**Felis catus Dihydropteridine reductase (QDPR)**

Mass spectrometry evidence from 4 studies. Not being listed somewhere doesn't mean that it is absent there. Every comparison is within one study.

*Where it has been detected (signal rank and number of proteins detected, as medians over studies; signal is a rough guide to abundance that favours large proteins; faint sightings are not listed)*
• oocytes: no. 230 of 3200 (1 study)
• skeletal muscle: no. 420 of 2100 (1 study)
• brain: no. 440 of 1300 (1 study)
• renal cortex: no. 810 of 2600 (1 study)
• renal medulla: no. 1000 of 2400 (1 study)
• connective tissue: no. 1000 of 1800 (1 study)